== Arabidopsis thaliana Ribonuclease TUDOR 1 (TSN1) [Q8VZG7] ==

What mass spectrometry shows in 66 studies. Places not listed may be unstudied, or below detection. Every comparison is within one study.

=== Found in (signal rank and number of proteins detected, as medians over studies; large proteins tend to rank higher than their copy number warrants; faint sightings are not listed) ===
- cell suspension culture — no. 47 of 4800 (1 study)
- dry seed — no. 90 of 2800 (1 study)
- leaf epidermis (Arabidopsis thaliana with Fusarium graminearum) — no. 160 of 3600 (1 study)
- root — no. 210 of 5700 (6 studies, 75 to 810)
- cultured cells — no. 220 of 3500 (3 studies, 210 to 260)
- seed — no. 210 of 1400 (3 studies, 100 to 440)
- shoot — no. 560 of 4400 (5 studies, 220 to 2400)
- leaf epidermis — no. 560 of 3700 (1 study)
- seedling — no. 580 of 3800 (20 studies, middle half 380 to 680)
- whole plant — no. 650 of 4600 (5 studies, 310 to 2100)
- mature pollen — no. 610 of 3700 (1 study)
- rosette — no. 640 of 2500 (5 studies, 290 to 770)
- seedling (Arabidopsis thaliana with Actinacidiphila cocklensis) — no. 690 of 2400 (1 study)
- seedling (Arabidopsis thaliana with Actinacidiphila bryophytorum) — no. 740 of 2400 (1 study)
- leaf — no. 910 of 2600 (11 studies, middle half 690 to 1100)
- embryo — no. 1200 of 1900 (1 study)

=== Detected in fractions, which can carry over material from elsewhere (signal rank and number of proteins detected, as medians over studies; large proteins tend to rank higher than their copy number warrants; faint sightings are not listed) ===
- leaf, thylakoid BN-PAGE band 3 — no. 53 of 380 (1 study)
- cell suspension culture, soluble fraction — no. 240 of 6000 (1 study)
- seed, monosomes — no. 380 of 6300 (1 study)
- cotyledon, soluble fraction — no. 210 of 1800 (1 study)
- leaf, ammonium sulfate fraction — no. 180 of 1300 (1 study)
- chloroplasts — no. 320 of 3700 (1 study)
- seed, polysomes — no. 420 of 5300 (1 study)
- root, plasma membrane — no. 600 of 4800 (1 study)
- inflorescence, nuclei-enriched extract — no. 580 of 3200 (1 study)

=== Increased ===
- Arabidopsis thaliana suspension cell cultures | phosphate vs phosphate-starved | 1.9x (n=4)
- Arabidopsis thaliana suspension cell cultures | phosphite vs phosphate-starved | 1.5x (n=4)
- seeds of Arabidopsis thaliana accession Cvi-0 vs seeds of Arabidopsis thaliana accession Col-0 | Cvi-0 vs Col-0, imbibed seeds, polysomal fraction | 2.3x (n=3)
- seedlings of Arabidopsis thaliana Col-0 | 150 mM NaCl for 2 days vs untreated, in Col-0 | 1.6x (n=3)

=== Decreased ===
- whole seedlings of Arabidopsis thaliana Col-0 grown 3 days in the dark | 72 h white light vs 0 h (etiolated) | 1.6x (n=3)
- whole seedlings of Arabidopsis thaliana Col-0 grown 3 days in the dark | 96 h white light vs 0 h (etiolated) | 1.7x (n=3)
- Arabidopsis thaliana Col-0 plants | carbon starvation vs control with carbon | 2.2x (n=4)
- Arabidopsis thaliana plants | carbon starvation vs control with carbon, in atg5 knockout | 1.6x (n=4)
- Arabidopsis thaliana plants | carbon starvation vs control with carbon, in atg7 knockout | 1.7x (n=4)
- Arabidopsis thaliana plants | carbon starvation vs control with carbon, in atg8 nine-gene mutant | 1.9x (n=4)

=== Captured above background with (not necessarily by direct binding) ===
- oligo(dT) RNA interactome capture pull-downs from leaves of mature Arabidopsis thaliana Col-0 plants | UV crosslinked vs non-crosslinked oligo(dT) capture | 5.7x (n=4)

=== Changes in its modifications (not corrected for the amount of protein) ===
- K110 ubiquitination (K-ε-GG) (Q8VZG7): 10-day-old Arabidopsis thaliana seedlings | dexamethasone (10 µM, 6 h, VND7 induction) vs mock, in VND7-VP16-GR line | 2.8x lower (n=4)
- K759 ubiquitination (K-ε-GG) (Q8VZG7): 10-day-old Arabidopsis thaliana seedlings | dexamethasone (10 µM, 6 h, VND7 induction) vs mock, in VND7-VP16-GR line | 2.2x lower (n=4)
- S975 phosphorylation (Q8VZG7): Arabidopsis thaliana suspension cell cultures | phosphite vs phosphate-starved | 3.5x higher (n=3)
- S975 phosphorylation (Q8VZG7): Arabidopsis thaliana suspension cell cultures | phosphate vs phosphite | 3x lower (n=3)
- T980 phosphorylation (Q8VZG7): Arabidopsis thaliana suspension cell cultures | phosphate vs phosphate-starved | quantified only in phosphate (n=4)
- Y970 phosphorylation (Q8VZG7): Arabidopsis thaliana suspension cell cultures | phosphate vs phosphate-starved | quantified only in phosphate (n=4)